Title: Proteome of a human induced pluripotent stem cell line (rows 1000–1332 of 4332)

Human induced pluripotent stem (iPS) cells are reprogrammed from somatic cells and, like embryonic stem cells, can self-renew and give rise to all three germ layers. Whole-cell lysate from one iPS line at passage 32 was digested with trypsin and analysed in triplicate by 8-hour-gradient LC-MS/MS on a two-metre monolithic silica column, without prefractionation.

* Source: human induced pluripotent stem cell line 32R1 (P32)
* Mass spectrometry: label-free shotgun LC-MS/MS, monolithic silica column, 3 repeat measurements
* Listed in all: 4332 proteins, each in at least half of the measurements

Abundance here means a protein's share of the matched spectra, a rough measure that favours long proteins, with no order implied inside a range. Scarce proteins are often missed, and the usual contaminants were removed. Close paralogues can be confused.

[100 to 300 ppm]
* Aladin (AAAS) [Q9NRG9]
* Acetyl-CoA acetyltransferase, mitochondrial (ACAT1) [P24752]
* Low molecular weight phosphotyrosine protein phosphatase (ACP1) [P24666]
* Actin-related protein 2 (ACTR2) [P61160]
* Mitochondrial inner membrane m-AAA protease component AFG3L2 (AFG3L2) [Q9Y4W6]
* Glycogen debranching enzyme (AGL) [P35573]
* Protein argonaute-2 (AGO2) [Q9UKV8]
* Alkaline phosphatase, tissue-nonspecific isozyme (ALPL) [P05186]
* Acidic leucine-rich nuclear phosphoprotein 32 family member E (ANP32E) [Q9BTT0]
* Annexin A3 (ANXA3) [P12429]
* Annexin A7 (ANXA7) [P20073]
* AP-1 complex subunit gamma-1 (AP1G1) [O43747]
* Adipocyte plasma membrane-associated protein (APMAP) [Q9HDC9]
* RNA helicase aquarius (AQR) [O60306]
* Rho GDP-dissociation inhibitor 1 (ARHGDIA) [P52565]
* ADP-ribosylation factor-like protein 3 (ARL3) [P36405]
* Actin-related protein 2/3 complex subunit 1A (ARPC1A) [Q92747]
* Actin-related protein 2/3 complex subunit 4 (ARPC4) [P59998]
* Activating signal cointegrator 1 complex subunit 3 (ASCC3) [Q8N3C0]
* ATPase family AAA domain-containing protein 3A (ATAD3A) [Q9NVI7]
* Ataxin-2-like protein (ATXN2L) [Q8WWM7]
* Large proline-rich protein BAG6 (BAG6) [P46379]
* Pre-mRNA-splicing factor SPF27 (BCAS2) [O75934]
* Branched-chain-amino-acid aminotransferase, cytosolic (BCAT1) [P54687]
* Bcl-2-associated transcription factor 1 (BCLAF1) [Q9NYF8]
* BEN domain-containing protein 3 (BEND3) [Q5T5X7]
* Bleomycin hydrolase (BLMH) [Q13867]
* Ribosome biogenesis protein BMS1 homolog (BMS1) [Q14692]
* Nucleosome-remodeling factor subunit BPTF (BPTF) [Q12830]
* Calcium-regulated heat-stable protein 1 (CARHSP1) [Q9Y2V2]
* Histone-arginine methyltransferase CARM1 (CARM1) [Q86X55]
* Chromobox protein homolog 3 (CBX3) [Q13185]
* Cell division cycle and apoptosis regulator protein 1 (CCAR1) [Q8IX12]
* PAT complex subunit CCDC47 (CCDC47) [Q96A33]
* Chromatin remodeling regulator CECR2 (CECR2) [Q9BXF3]
* Ceramide transfer protein (CERT1) [Q9Y5P4]
* Cingulin (CGN) [Q9P2M7]
* Cingulin-like protein 1 (CGNL1) [Q0VF96]
* Chromodomain-helicase-DNA-binding protein 7 (CHD7) [Q9P2D1]
* Calcium homeostasis endoplasmic reticulum protein (CHERP) [Q8IWX8]
* Charged multivesicular body protein 4b (CHMP4B) [Q9H444]
* Anamorsin (CIAPIN1) [Q6FI81]
* CLIP-associating protein 1 (CLASP1) [Q7Z460]
* Clathrin interactor 1 (CLINT1) [Q14677]
* Clustered mitochondria protein homolog (CLUH) [O75153]
* 2',3'-cyclic-nucleotide 3'-phosphodiesterase (CNP) [P09543]
* COP9 signalosome complex subunit 2 (COPS2) [P61201]
* COP9 signalosome complex subunit 3 (COPS3) [Q9UNS2]
* Cytochrome c oxidase subunit 4 isoform 1, mitochondrial (COX4I1) [P13073]
* Cytochrome c oxidase subunit 5A, mitochondrial (COX5A) [P20674]
* Cytochrome c oxidase subunit 5B, mitochondrial (COX5B) [P10606]
* Cytochrome c oxidase subunit 6B1 (COX6B1) [P14854]
* Cleavage and polyadenylation specificity factor subunit 1 (CPSF1) [Q10570]
* Cleavage and polyadenylation specificity factor subunit 3 (CPSF3) [Q9UKF6]
* Carnitine O-palmitoyltransferase 2, mitochondrial (CPT2) [P23786]
* Cellular retinoic acid-binding protein 1 (CRABP1) [P29762]
* Dihydropyrimidinase-related protein 1 (CRMP1) [Q14194]
* Casein kinase II subunit alpha' (CSNK2A2) [P19784]
* Casein kinase II subunit beta (CSNK2B) [P67870]
* Cysteine and glycine-rich protein 2 (CSRP2) [Q16527]
* Cleavage stimulation factor subunit 2 (CSTF2) [P33240]
* Cathepsin B (CTSB) [P07858]
* Protein CutA (CUTA) [O60888]
* Cytochrome c (CYCS) [P99999]
* DDB1- and CUL4-associated factor 7 (DCAF7) [P61962]
* D-dopachrome decarboxylase (DDT) [P30046]
* ATP-dependent RNA helicase DDX24 (DDX24) [Q9GZR7]
* Probable ATP-dependent RNA helicase DDX27 (DDX27) [Q96GQ7]
* ATP-dependent RNA helicase DDX39A (DDX39A) [O00148]
* Probable ATP-dependent RNA helicase DDX52 (DDX52) [Q9Y2R4]
* ATP-dependent RNA helicase DDX54 (DDX54) [Q8TDD1]
* ATP-dependent RNA helicase DHX30 (DHX30) [Q7L2E3]
* Dihydrolipoyllysine-residue succinyltransferase component of 2-oxoglutarate dehydrogenase complex, mitochondrial (DLST) [P36957]
* DnaJ homolog subfamily A member 1 (DNAJA1) [P31689]
* DnaJ homolog subfamily B member 1 (DNAJB1) [P25685]
* DnaJ homolog subfamily C member 10 (DNAJC10) [Q8IXB1]
* DnaJ homolog subfamily C member 7 (DNAJC7) [Q99615]
* DnaJ homolog subfamily C member 8 (DNAJC8) [O75937]
* Deoxynucleotidyltransferase terminal-interacting protein 2 (DNTTIP2) [Q5QJE6]
* Desmoglein-2 (DSG2) [Q14126]
* Cytoplasmic dynein 1 intermediate chain 2 (DYNC1I2) [Q13409]
* Delta(3,5)-Delta(2,4)-dienoyl-CoA isomerase, mitochondrial (ECH1) [Q13011]
* Enoyl-CoA delta isomerase 2 (ECI2) [O75521]
* Enhancer of mRNA-decapping protein 4 (EDC4) [Q6P2E9]
* Endothelial differentiation-related factor 1 (EDF1) [O60869]
* Eukaryotic translation elongation factor 1 epsilon-1 (EEF1E1) [O43324]
* Eukaryotic translation initiation factor 1A, X-chromosomal (EIF1AX) [P47813]
* Eukaryotic translation initiation factor 1b (EIF1B) [O60739]
* Eukaryotic translation initiation factor 3 subunit K (EIF3K) [Q9UBQ5]
* Eukaryotic initiation factor 4A-II (EIF4A2) [Q14240]
* Zinc phosphodiesterase ELAC protein 2 (ELAC2) [Q9BQ52]
* Epoxide hydrolase 1 (EPHX1) [P07099]
* Enhancer of rudimentary homolog (ERH) [P84090]
* RNA-binding protein EWS (EWSR1) [Q01844]
* Exosome complex component RRP43 (EXOSC8) [Q96B26]
* Fatty acid-binding protein 5 (FABP5) [Q01469]
* Peptidyl-prolyl cis-trans isomerase FKBP1A (FKBP1A) [P62942]
* Protein flightless-1 homolog (FLII) [Q13045]
* Formin-binding protein 1-like (FNBP1L) [Q5T0N5]
* Alpha-ketoglutarate-dependent dioxygenase FTO (FTO) [Q9C0B1]
* Far upstream element-binding protein 3 (FUBP3) [Q96I24]
* Lysosomal alpha-glucosidase (GAA) [P10253]
* Polypeptide N-acetylgalactosaminyltransferase 2 (GALNT2) [Q10471]
* Rab GDP dissociation inhibitor alpha (GDI1) [P31150]
* Gem-associated protein 4 (GEMIN4) [P57678]
* Gap junction alpha-1 protein (GJA1) [P17302]
* Beta-galactosidase (GLB1) [P16278]
* Guanine nucleotide-binding protein G(i) subunit alpha-3 (GNAI3) [P08754]
* Growth factor receptor-bound protein 2 (GRB2) [P62993]
* GRIP1-associated protein 1 (GRIPAP1) [Q4V328]
* G-rich sequence factor 1 (GRSF1) [Q12849]
* Glutathione reductase, mitochondrial (GSR) [P00390]
* Glutathione S-transferase omega-1 (GSTO1) [P78417]
* Histone H2B type 1-H (H2BC9) [Q93079]
* Hepatoma-derived growth factor-related protein 2 (HDGFL2) [Q7Z4V5]
* Beta-hexosaminidase subunit beta (HEXB) [P07686]
* Adenosine 5'-monophosphoramidase HINT1 (HINT1) [P49773]
* Signal peptide peptidase (HM13) [Q8TCT9]
* Heterogeneous nuclear ribonucleoprotein H2 (HNRNPH2) [P55795]
* Heterogeneous nuclear ribonucleoprotein L-like (HNRNPLL) [Q8WVV9]
* Heat shock-related 70 kDa protein 2 (HSPA2) [P54652]
* Insulin-degrading enzyme (IDE) [P14735]
* Integrator complex subunit 3 (INTS3) [Q68E01]
* Isochorismatase domain-containing protein 2 (ISOC2) [Q96AB3]
* Junction plakoglobin (JUP) [P14923]
* Chromosome-associated kinesin KIF4A (KIF4A) [O95239]
* Importin subunit alpha-3 (KPNA4) [O00629]
* Laminin subunit gamma-1 (LAMC1) [P11047]
* Mitochondrial proton/calcium exchanger protein (LETM1) [O95202]
* Galectin-1 (LGALS1) [P09382]
* DNA ligase 1 (LIG1) [P18858]
* DNA ligase 3 (LIG3) [P49916]
* Lipopolysaccharide-responsive and beige-like anchor protein (LRBA) [P50851]
* Lanosterol synthase (LSS) [P48449]
* Putative RNA-binding protein Luc7-like 2 (LUC7L2) [Q9Y383]
* Luc7-like protein 3 (LUC7L3) [O95232]
* Leucine zipper protein 1 (LUZP1) [Q86V48]
* Acyl-protein thioesterase 2 (LYPLA2) [O95372]
* Alpha-mannosidase 2 (MAN2A1) [Q16706]
* Mesencephalic astrocyte-derived neurotrophic factor (MANF) [P55145]
* Mitogen-activated protein kinase 1 (MAPK1) [P28482]
* Methylcrotonoyl-CoA carboxylase beta chain, mitochondrial (MCCC2) [Q9HCC0]
* Mediator of DNA damage checkpoint protein 1 (MDC1) [Q14676]
* Methionine aminopeptidase 2 (METAP2) [P50579]
* Macrophage migration inhibitory factor (MIF) [P14174]
* Malectin (MLEC) [Q14165]
* Helicase MOV-10 (MOV10) [Q9HCE1]
* Double-strand break repair protein MRE11 (MRE11) [P49959]
* RNA-binding protein Musashi homolog 1 (MSI1) [O43347]
* S-methyl-5'-thioadenosine phosphorylase (MTAP) [Q13126]
* Mitochondrial carrier homolog 2 (MTCH2) [Q9Y6C9]
* MYG1 exonuclease (MYG1) [Q9HB07]
* Unconventional myosin-Ib (MYO1B) [O43795]
* Nascent polypeptide-associated complex subunit alpha (NACA) [Q13765]
* Alpha-soluble NSF attachment protein (NAPA) [P54920]
* Condensin complex subunit 2 (NCAPH) [Q15003]
* NADH dehydrogenase [ubiquinone] iron-sulfur protein 2, mitochondrial (NDUFS2) [O75306]
* Negative elongation factor B (NELFB) [Q8WX92]
* NACHT, LRR and PYD domains-containing protein 2 (NLRP2) [Q9NX02]
* Nucleoside diphosphate kinase A (NME1) [P15531]
* Nucleolar complex protein 2 homolog (NOC2L) [Q9Y3T9]
* Nucleolar complex protein 4 homolog (NOC4L) [Q9BVI4]
* Nucleolar protein 11 (NOL11) [Q9H8H0]
* 28S rRNA (cytosine(4447)-C(5))-methyltransferase (NOP2) [P46087]
* Nucleoplasmin-3 (NPM3) [O75607]
* GTPase NRas (NRAS) [P01111]
* NSFL1 cofactor p47 (NSFL1C) [Q9UNZ2]
* Cancer-related nucleoside-triphosphatase (NTPCR) [Q9BSD7]
* Nucleobindin-1 (NUCB1) [Q02818]
* NudC domain-containing protein 1 (NUDCD1) [Q96RS6]
* Nucleoporin NUP188 (NUP188) [Q5SRE5]
* Nucleoporin p54 (NUP54) [Q7Z3B4]
* Nuclear pore glycoprotein p62 (NUP62) [P37198]
* Nuclear pore complex protein Nup88 (NUP88) [Q99567]
* Nucleoredoxin (NXN) [Q6DKJ4]
* UDP-N-acetylglucosamine--peptide N-acetylglucosaminyltransferase 110 kDa subunit (OGT) [O15294]
* Serine/threonine-protein kinase OSR1 (OXSR1) [O95747]
* Prolyl 4-hydroxylase subunit alpha-1 (P4HA1) [P13674]
* Polyadenylate-binding protein 4 (PABPC4) [Q13310]
* Polyadenylate-binding protein 2 (PABPN1) [Q86U42]
* Serine/threonine-protein kinase PAK 1 (PAK1) [Q13153]
* Poly(A)-specific ribonuclease PARN (PARN) [O95453]
* PRKC apoptosis WT1 regulator protein (PAWR) [Q96IZ0]
* Propionyl-CoA carboxylase beta chain, mitochondrial (PCCB) [P05166]
* Prenylcysteine oxidase 1 (PCYOX1) [Q9UHG3]
* [Pyruvate dehydrogenase (acetyl-transferring)] kinase isozyme 3, mitochondrial (PDK3) [Q15120]
* Pyridoxal-dependent decarboxylase domain-containing protein 1 (PDXDC1) [Q6P996]
* Xaa-Pro dipeptidase (PEPD) [P12955]
* 6-phosphogluconolactonase (PGLS) [O95336]
* Phosphoacetylglucosamine mutase (PGM3) [O95394]
* PHD finger protein 6 (PHF6) [Q8IWS0]
* Phosphatidylinositol-binding clathrin assembly protein (PICALM) [Q13492]
* 5'-3' exonuclease PLD3 (PLD3) [Q8IV08]
* Mitochondrial-processing peptidase subunit beta (PMPCB) [O75439]
* Bifunctional polynucleotide phosphatase/kinase (PNKP) [Q96T60]
* Polymerase delta-interacting protein 3 (POLDIP3) [Q9BY77]
* Peptidyl-prolyl cis-trans isomerase D (PPID) [Q08752]
* Protein phosphatase 1B (PPM1B) [O75688]
* Serine/threonine-protein phosphatase PP1-beta catalytic subunit (PPP1CB) [P62140]
* Protein phosphatase 1 regulatory subunit 12A (PPP1R12A) [O14974]
* Serine/threonine-protein phosphatase 2A 65 kDa regulatory subunit A beta isoform (PPP2R1B) [P30154]
* Serine/threonine-protein phosphatase 2A 56 kDa regulatory subunit delta isoform (PPP2R5D) [Q14738]
* Serine/threonine-protein phosphatase 4 catalytic subunit (PPP4C) [P60510]
* Serine/threonine-protein phosphatase 5 (PPP5C) [P53041]
* Serine/threonine-protein phosphatase 6 regulatory subunit 3 (PPP6R3) [Q5H9R7]
* Palmitoyl-protein thioesterase 1 (PPT1) [P50897]
* cAMP-dependent protein kinase type II-alpha regulatory subunit (PRKAR2A) [P13861]
* U4/U6 small nuclear ribonucleoprotein Prp4 (PRPF4) [O43172]
* 26S proteasome non-ATPase regulatory subunit 4 (PSMD4) [P55036]
* Small ribosomal subunit protein mS39 (PTCD3) [Q96EY7]
* Inactive tyrosine-protein kinase 7 (PTK7) [Q13308]
* Pyrroline-5-carboxylate reductase 1, mitochondrial (PYCR1) [P32322]
* Nicotinate-nucleotide pyrophosphorylase [carboxylating] (QPRT) [Q15274]
* Ras-related protein Rab-14 (RAB14) [P61106]
* Ras-related protein Rab-2A (RAB2A) [P61019]
* Rab3 GTPase-activating protein non-catalytic subunit (RAB3GAP2) [Q9H2M9]
* Ras-related protein Rab-5C (RAB5C) [P51148]
* Ribonucleoprotein PTB-binding 1 (RAVER1) [Q8IY67]
* RNA-binding protein 10 (RBM10) [P98175]
* Splicing factor 45 (RBM17) [Q96I25]
* RNA-binding protein 26 (RBM26) [Q5T8P6]
* RNA-binding protein 8A (RBM8A) [Q9Y5S9]
* RNA-binding protein with multiple splicing (RBPMS) [Q93062]
* Regulator of chromosome condensation (RCC1) [P18754]
* Replication factor C subunit 1 (RFC1) [P35251]
* Replication factor C subunit 3 (RFC3) [P40938]
* Replication factor C subunit 4 (RFC4) [P35249]
* Replication factor C subunit 5 (RFC5) [P40937]
* Ribonuclease inhibitor (RNH1) [P13489]
* Aminopeptidase B (RNPEP) [Q9H4A4]
* RNA-binding protein RO60 (RO60) [P10155]
* Replication protein A 32 kDa subunit (RPA2) [P15927]
* Replication protein A 14 kDa subunit (RPA3) [P35244]
* Large ribosomal subunit protein eL13 (RPL13) [P26373]
* Large ribosomal subunit protein eL18 (RPL18) [Q07020]
* Large ribosomal subunit protein eL21 (RPL21) [P46778]
* Large ribosomal subunit protein eL22 (RPL22) [P35268]
* Large ribosomal subunit protein eL24 (RPL24) [P83731]
* Large ribosomal subunit protein eL27 (RPL27) [P61353]
* Large ribosomal subunit protein uL15 (RPL27A) [P46776]
* Large ribosomal subunit protein eL30 (RPL30) [P62888]
* Large ribosomal subunit protein eL31 (RPL31) [P62899]
* Large ribosomal subunit protein eL32 (RPL32) [P62910]
* Large ribosomal subunit protein eL33 (RPL35A) [P18077]
* Large ribosomal subunit protein eL38 (RPL38) [P63173]
* Regulation of nuclear pre-mRNA domain-containing protein 1B (RPRD1B) [Q9NQG5]
* Small ribosomal subunit protein uS10 (RPS20) [P60866]
* Small ribosomal subunit protein eS24 (RPS24) [P62847]
* Small ribosomal subunit protein eS25 (RPS25) [P62851]
* Small ribosomal subunit protein uS14 (RPS29) [P62273]
* Ribosomal RNA processing protein 1 homolog B (RRP1B) [Q14684]
* Ribosome biogenesis regulatory protein homolog (RRS1) [Q15050]
* Ras suppressor protein 1 (RSU1) [Q15404]
* Protein S100-A11 (S100A11) [P31949]
* Sal-like protein 2 (SALL2) [Q9Y467]
* Histone deacetylase complex subunit SAP18 (SAP18) [O00422]
* SAP domain-containing ribonucleoprotein (SARNP) [P82979]
* U4/U6.U5 tri-snRNP-associated protein 1 (SART1) [O43290]
* Protein SEC13 homolog (SEC13) [P55735]
* SEC23-interacting protein (SEC23IP) [Q9Y6Y8]
* Protein transport protein Sec24C (SEC24C) [P53992]
* Translocation protein SEC63 homolog (SEC63) [Q9UGP8]
* Splicing factor 3A subunit 2 (SF3A2) [Q15428]
* Splicing factor 3B subunit 6 (SF3B6) [Q9Y3B4]
* Sideroflexin-1 (SFXN1) [Q9H9B4]
* Small glutamine-rich tetratricopeptide repeat-containing protein alpha (SGTA) [O43765]
* Endophilin-A2 (SH3GL1) [Q99961]
* SH3 and PX domain-containing protein 2B (SH3PXD2B) [A1X283]
* Superkiller complex protein 8 (SKIC8) [Q9GZS3]
* S-phase kinase-associated protein 1 (SKP1) [P63208]
* Neutral amino acid transporter B(0) (SLC1A5) [Q15758]
* Mitochondrial 2-oxoglutarate/malate carrier protein (SLC25A11) [Q02978]
* Mitochondrial adenyl nucleotide antiporter SLC25A24 (SLC25A24) [Q6NUK1]
* Solute carrier family 2, facilitated glucose transporter member 1 (SLC2A1) [P11166]
* Solute carrier family 2, facilitated glucose transporter member 3 (SLC2A3) [P11169]
* SWI/SNF-related matrix-associated actin-dependent regulator of chromatin subfamily B member 1 (SMARCB1) [Q12824]
* SWI/SNF-related matrix-associated actin-dependent regulator of chromatin subfamily E member 1 (SMARCE1) [Q969G3]
* WD40 repeat-containing protein SMU1 (SMU1) [Q2TAY7]
* U2 small nuclear ribonucleoprotein B'' (SNRPB2) [P08579]
* Small nuclear ribonucleoprotein Sm D3 (SNRPD3) [P62318]
* NHP2-like protein 1 (SNU13) [P55769]
* SNW domain-containing protein 1 (SNW1) [Q13573]
* Superoxide dismutase [Mn], mitochondrial (SOD2) [P04179]
* Serine/arginine-rich splicing factor 2 (SRSF2) [Q01130]
* Serine/arginine-rich splicing factor 5 (SRSF5) [Q13243]
* Serine/arginine-rich splicing factor 9 (SRSF9) [Q13242]
* Spermatid perinuclear RNA-binding protein (STRBP) [Q96SI9]
* Dolichyl-diphosphooligosaccharide--protein glycosyltransferase subunit STT3A (STT3A) [P46977]
* Succinate--CoA ligase [ADP-forming] subunit beta, mitochondrial (SUCLA2) [Q9P2R7]
* SURP and G-patch domain-containing protein 2 (SUGP2) [Q8IX01]
* Transcription elongation factor SPT5 (SUPT5H) [O00267]
* Transcription elongation factor SPT6 (SUPT6H) [Q7KZ85]
* Tubulin-folding cofactor B (TBCB) [Q99426]
* Tubulin-specific chaperone E (TBCE) [Q15813]
* Transferrin receptor protein 1 (TFRC) [P02786]
* Cytotoxic granule associated RNA binding protein TIA1 (TIA1) [P31483]
* Transmembrane 9 superfamily member 3 (TM9SF3) [Q9HD45]
* Transmembrane emp24 domain-containing protein 10 (TMED10) [P49755]
* Thymosin beta-4 (TMSB4X) [P62328]
* Thioredoxin-related transmembrane protein 1 (TMX1) [Q9H3N1]
* Mitochondrial import receptor subunit TOM22 homolog (TOMM22) [Q9NS69]
* TP53-binding protein 1 (TP53BP1) [Q12888]
* Tumor protein D54 (TPD52L2) [O43399]
* Translationally-controlled tumor protein (TPT1) [P13693]
* E3 ubiquitin-protein ligase TRIP12 (TRIP12) [Q14669]
* Pre-rRNA-processing protein TSR1 homolog (TSR1) [Q2NL82]
* Tubulin gamma-1 chain (TUBG1) [P23258]
* Twinfilin-2 (TWF2) [Q6IBS0]
* Thioredoxin (TXN) [P10599]
* Thioredoxin domain-containing protein 12 (TXNDC12) [O95881]
* Ubiquitin-conjugating enzyme E2 G1 (UBE2G1) [P62253]
* Ubiquilin-1 (UBQLN1) [Q9UMX0]
* UBX domain-containing protein 7 (UBXN7) [O94888]
* E3 UFM1-protein ligase 1 (UFL1) [O94874]
* Uridine 5'-monophosphate synthase (UMPS) [P11172]
* Cytochrome b-c1 complex subunit Rieske, mitochondrial (UQCRFS1) [P47985]
* Ubiquitin carboxyl-terminal hydrolase 48 (USP48) [Q86UV5]
* U3 small nucleolar RNA-associated protein 14 homolog A (UTP14A) [Q9BVJ6]
* Protein VAC14 homolog (VAC14) [Q08AM6]
* Vasodilator-stimulated phosphoprotein (VASP) [P50552]
* Prefoldin subunit 3 (VBP1) [P61758]
* Protein virilizer homolog (VIRMA) [Q69YN4]
* Serine/threonine-protein kinase VRK1 (VRK1) [Q99986]
* WD repeat-containing protein 18 (WDR18) [Q9BV38]
* Xaa-Pro aminopeptidase 1 (XPNPEP1) [Q9NQW7]
* Exportin-4 (XPO4) [Q9C0E2]
* Y-box-binding protein 1 (YBX1) [P67809]
* YLP motif-containing protein 1 (YLPM1) [P49750]
* Zinc finger CCCH domain-containing protein 15 (ZC3H15) [Q8WU90]
* Zinc finger RNA-binding protein (ZFR) [Q96KR1]
* Zinc finger MYM-type protein 3 (ZMYM3) [Q14202]
* MYND-type zinc finger-containing chromatin reader ZMYND8 (ZMYND8) [Q9ULU4]
* Centromere/kinetochore protein zw10 homolog (ZW10) [O43264]